## Escherichia coli mrcA Penicillin-binding protein 1A [P02918]

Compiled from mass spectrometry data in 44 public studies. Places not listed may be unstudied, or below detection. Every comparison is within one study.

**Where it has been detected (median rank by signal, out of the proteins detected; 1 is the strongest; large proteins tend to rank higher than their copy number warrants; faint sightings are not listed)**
  cultured cells (Escherichia coli with Escherichia virus T7)  no. 560 of 2700 (1 study)
  cultured cells  no. 810 of 1900 (33 studies, middle half 670 to 1000)
  cultured cells (Escherichia coli with Piromyces finnis)  no. 1000 of 1600 (1 study)
  biofilm  no. 1400 of 2400 (1 study)
  cultured cells (Escherichia coli with Escherichia phage hildybeyeler)  no. 1600 of 2400 (1 study)

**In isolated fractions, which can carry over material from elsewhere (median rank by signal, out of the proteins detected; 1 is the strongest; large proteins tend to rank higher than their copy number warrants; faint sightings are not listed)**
  cultured cells, membrane vesicles, gradient fraction 6  no. 40 of 2000 (1 study)
  cultured cells, membrane vesicles, gradient fraction 5  no. 44 of 2000 (1 study)
  cultured cells, membrane vesicles, gradient fraction 4  no. 44 of 2000 (1 study)
  cultured cells, membrane vesicles, gradient fraction 7  no. 56 of 2000 (1 study)
  cultured cells, membrane vesicles, gradient fraction 3  no. 51 of 1600 (1 study)
  cultured cells, membrane vesicles, gradient fraction 11  no. 90 of 1900 (1 study)
  cultured cells, membrane vesicles, gradient fraction 8  no. 100 of 2000 (1 study)
  cultured cells, membranes  no. 94 of 1600 (2 studies, 62 to 120)
  cultured cells, membrane vesicles  no. 110 of 1500 (1 study)
  cultured cells, 40S particles  no. 230 of 1000 (1 study)
  cultured cells, Tris/Triton X-100-soluble fraction  no. 220 of 820 (1 study)
  cultured cells, 50S ribosomal particles  no. 240 of 860 (1 study)
  cultured cells, 20S particles  no. 340 of 1100 (1 study)
  cultured cells, insoluble fraction  no. 610 of 2100 (1 study)

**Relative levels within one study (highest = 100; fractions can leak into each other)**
  fractions of cultured cells: membrane vesicles, gradient fraction 4 100, membrane vesicles, gradient fraction 3 84, membrane vesicles, gradient fraction 5 81, membrane vesicles, gradient fraction 6 73, down to membrane vesicles 43
  fractions of cultured cells: Tris/Triton X-100-soluble fraction 100, Tris/SDS-soluble fraction 3

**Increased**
  periplasmic hGH production (Hbp signal peptide) vs empty vector [Escherichia coli W3110 Δrha cells carrying a rhamnose-inducible expression vector, grown in LB]: 4x (n=3)
  periplasmic hGH production (OmpA signal peptide) vs empty vector [Escherichia coli W3110 Δrha cells carrying a rhamnose-inducible expression vector, grown in LB]: 3.5x (n=3)
  45 min outgrowth vs stationary phase (0 min) [Escherichia coli K-12 cells growing in LB]: 3.7x (n=2)
  90 min outgrowth vs stationary phase (0 min) [Escherichia coli K-12 cells growing in LB]: 5.9x (n=2)
  corramycin (0.125x MIC) vs DMSO [Escherichia coli ATCC 25922 cells grown in LB to early stationary phase]: 1.6x (n=4)
  tsp deletion vs wild type [Escherichia coli K-12 MG1655 cells in late stationary phase LB culture]: 5x (n=3)
  EPEC-1 TirAA infection (2 h) vs uninfected [human SNU-C5 colorectal cancer cells]: 9.7x (n=2)

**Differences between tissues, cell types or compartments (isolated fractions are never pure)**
  Tris/Triton X-100-soluble fraction vs Tris-soluble fraction [Escherichia coli K-12 MG1655 cells grown in LB to early stationary phase]: quantified only in Triton-soluble (n=3)